# AMY2A (Pancreatic alpha-amylase), Homo sapiens [P04746]

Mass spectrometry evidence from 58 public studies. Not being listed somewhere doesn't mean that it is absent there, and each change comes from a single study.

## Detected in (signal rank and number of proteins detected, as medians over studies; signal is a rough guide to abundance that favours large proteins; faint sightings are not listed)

gut microbiome (microbial community with Homo sapiens): #2 of 790 (1 study)
pancreas: #8 of 2600 (7 studies, 3 to 380)
municipal wastewater influent (microbial community with Homo sapiens): #18 of 9000 (1 study)
exocrine pancreas: #20 of 5800 (2 studies, 19 to 22)
exocrine pancreas parenchyma: #34 of 2500 (1 study)
pancreatic islets: #51 of 4700 (3 studies, 42 to 460)
urine: #30 of 810 (14 studies, middle half 22 to 47)
feces (microbial community with Homo sapiens): #20 of 220 (4 studies, 7 to 37)
stool microbiome (microbial community with Homo sapiens): #55 of 720 (1 study)
endometrium: #190 of 4000 (1 study)
pancreatic tumor: #320 of 8200 (2 studies, 84 to 550)
salivary gland stone: #100 of 260 (1 study)
aqueous humor: #610 of 1500 (2 studies, 380 to 840)
pancreatic stroma: #760 of 2000 (1 study)
blood plasma: #570 of 840 (1 study)
ascending colon: #1300 of 2300 (1 study)
B cells: #1300 of 2000 (1 study)
naive B cells: #1300 of 1800 (1 study)
fibroblasts: #4400 of 7600 (1 study)

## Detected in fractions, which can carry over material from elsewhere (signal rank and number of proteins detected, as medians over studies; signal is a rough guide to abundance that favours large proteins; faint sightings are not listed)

wastewater, soluble fraction (Homo sapiens with Sus scrofa with Gallus gallus with Bos taurus with Rattus norvegicus with Mus musculus): #9 of 620 (1 study)
feces, insoluble pellet (microbial community with Homo sapiens): #3 of 67 (1 study)
urine, extracellular vesicles: #130 of 1700 (4 studies, 73 to 200)
HPDE cells, culture medium: #420 of 2000 (1 study)
SiHa cells, cytoplasm: #540 of 2200 (1 study)
blood plasma, depleted of abundant proteins: #600 of 2300 (2 studies, 430 to 770)

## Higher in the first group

albumin-depleted amniotic fluid from pregnant women | about 31-33 weeks vs about 20 weeks of gestation | 2-fold (n=7)
cerebrospinal fluid from human patients | subarachnoid hemorrhage vs control | 1.7-fold (n=4)
fresh-frozen tumour tissue from patients with liver or bile duct cancers | hepatocellular carcinoma vs intrahepatic cholangiocarcinoma on normal liver | 3.8-fold (n=6)

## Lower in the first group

colon tissue of patients with metastatic colorectal cancer | primary colorectal carcinoma vs normal adjacent mucosa | 14-fold (n=4)
colon tissue from colorectal cancer patients | colorectal cancer tumor vs adjacent normal tissue | 2.1-fold (n=45)
microdissected parenchymal regions of pancreas from pancreatic ductal adenocarcinoma patients | neoplastic parenchyma vs histologically healthy acinar parenchyma | 57-fold (n=9)
human HMC3 microglial cells | narciclasine (24 h) vs DMSO | 3.1-fold (n=3)
human HMC3 microglial cells | Torin2 (24 h) vs DMSO | 3.3-fold (n=3)
formalin-fixed paraffin-embedded pancreas tissue from people | acinar cell carcinoma vs normal | 3200-fold (n=9)
formalin-fixed paraffin-embedded pancreas tissue from people | pancreatoblastoma vs normal | 43000-fold (n=9)
formalin-fixed paraffin-embedded pancreas tissue from people | pancreatic ductal adenocarcinoma vs normal | 25000-fold (n=9)
urine of adult people | CKD stage 3 vs healthy controls | 3-fold (n=6)
urine of adult people | CKD stage 5 vs healthy controls | 11-fold (n=6)
urine of adult people | CKD stage 5 vs CKD stage 1 | 5.1-fold (n=9)
urine of people in living kidney transplantation | recipients 4 weeks after transplantation vs donors before transplantation | 2.5-fold (n=23)

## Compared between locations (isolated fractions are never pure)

Homo sapiens | ductal organoids vs exocrine tissue | quantified only in Exocrine tissue (n=2)
Homo sapiens | islets vs exocrine tissue, non-pregnant | 7.9-fold lower (n=6)